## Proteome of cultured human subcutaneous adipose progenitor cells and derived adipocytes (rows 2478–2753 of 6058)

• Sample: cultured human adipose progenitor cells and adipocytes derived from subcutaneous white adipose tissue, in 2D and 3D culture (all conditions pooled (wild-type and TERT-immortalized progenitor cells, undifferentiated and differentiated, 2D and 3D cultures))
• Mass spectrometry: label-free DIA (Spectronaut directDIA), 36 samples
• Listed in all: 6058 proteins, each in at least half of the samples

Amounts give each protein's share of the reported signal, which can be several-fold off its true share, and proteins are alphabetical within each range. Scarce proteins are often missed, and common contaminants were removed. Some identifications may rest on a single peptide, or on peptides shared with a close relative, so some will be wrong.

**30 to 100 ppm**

• ACYP2
• AGL
• AGO1
• ALDH16A1
• ANO10
• ARFGAP2
• ARHGAP17
• ASNS
• ATPAF1
• BNIP2
• BRCC3
• C11orf68
• C1orf50
• C8orf82
• CD276
• CDC42BPB
• CDK4
• CEBPB
• CEBPZOS
• CKAP5
• CNPY4
• COX18
• CPD
• CSDE1
• CUL2
• DBN1
• DCAF8
• DCP1A
• DNAJB1
• ELP1
• EMC3
• ENSG00000285330
• EPDR1
• EXD3
• EXOC3
• FAM98A
• FARS2
• FKBP14
• FN1
• GALNS
• GCLM
• GDE1
• GGT5
• GNAQ
• GRWD1
• GUK1
• H1-10
• HABP4
• HILPDA
• HMGB3
• HMGN4
• HSD11B2
• IGBP1
• INPP5K
• KIF28P
• METAP1D
• Mgu
• MIPEP
• MRPL42
• MRPS33
• MT-ND5
• MYCBP
• NAGA
• NASP
• NLRX1
• NME4
• NPC1
• NPR1
• NSA2
• NUBP2
• NUP54
• NUP98
• OSBPL8
• PALS2
• PCNT
• PEF1
• PFDN4
• PIGT
• PLAA
• PLS3
• PNN
• PNO1
• PPP1R2
• PPT1
• PRKAB1
• PRPF40A
• PTBP3
• PTGR3
• PTRHD1
• RAB3GAP1
• RANBP2
• RBM3
• RIDA
• ROCK2
• RRAGA
• SCAMP2
• SCPEP1
• SCRIB
• SEC24D
• SELENOT
• SEPHS1
• SERINC1
• SHC1
• SLFN5
• SMARCD2
• SNAP29
• SNX12
• SPG7
• SPTLC1
• SQLE
• SRA1
• STARD7
• TAX1BP3
• TBC1D15
• TBCB
• TCEA1
• TCF25
• TGOLN2
• TIAL1
• TM9SF2
• TMEM135
• UBAC2
• UBE2F
• UBL4A
• UBP1
• UBTF
• UQCC2
• USP9X
• VASP
• VPS39
• VTI1B
• YIPF4
• YKT6

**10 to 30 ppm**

• ADD3
• ALG2
• ARFGEF2
• ASMTL
• ATP6AP1
• ATP6V1C1
• ATP6V1H
• BABAM2
• BCAT1
• BCCIP
• BSDC1
• BUB3
• C2CD2
• C4B
• CAMK2G
• CAPN7
• CARD19
• CBX3
• CC2D1A
• CDK11B/CDK11A
• CDKN2C
• CHCHD1
• CHLSN
• CHMP6
• CLPX
• COA7
• COPS7A
• CPPED1
• CSNK1A1
• D2HGDH
• DOHH
• DUSP3
• EEF1A2
• EHHADH
• EIF2B5
• ELOVL5
• ERGIC2
• EXOC5
• EXOSC6
• FAM8A1
• FASTKD2
• FLII
• FOCAD
• GABARAP
• GATB
• GLA
• GNB2
• GTPBP1
• HRAS
• HSD17B11
• HYI
• IGF2BP2
• KANK2
• KDSR
• KPNA4
• LARS2
• LZIC
• MCAT
• MCRIP1
• MMP24OS
• MPC1
• MPHOSPH10
• MRPL16
• MRPL20
• MRPL54
• NAA50
• NAT10
• NBAS
• NGDN
• NHP2
• NME6
• NMT2
• NOP16
• NT5DC2
• NUDCD2
• NUP35
• NUP93
• OR9G1
• PBDC1
• PGK2
• PIH1D1
• PLIN2
• PML
• PNPLA6
• POLR2B
• PPID
• PRKAB2
• PRPF38A
• PTGIS
• PTK2
• PTMA
• PTPN12
• RABEP1
• RAD50
• RBM25
• RBM4
• REEP3
• RPA1
• RPL36A
• RPS6KA3
• RRM2B
• RRP15
• RRP9
• SCYL1
• SDHD
• SEC62
• SEPHS2
• SEPTIN8
• SLC25A13
• SMAP
• SMDT1
• SNTB1
• SON
• SORBS3
• SPAG9
• SPPL2A
• STX8
• STXBP3
• SUMO3
• TBCD
• TGFBI
• TM7SF2
• TMEM258
• TMEM30A
• TMEM33
• TMTC3
• TOMM7
• TOP2B
• TRIP4
• TTC19
• TXLNA
• U2SURP
• UBXN4
• UQCR11
• USP24
• VPS16
• VPS25
• XPNPEP3
• YAP1
• YBEY
• ZBTB16
• ZNF568
• ZPR1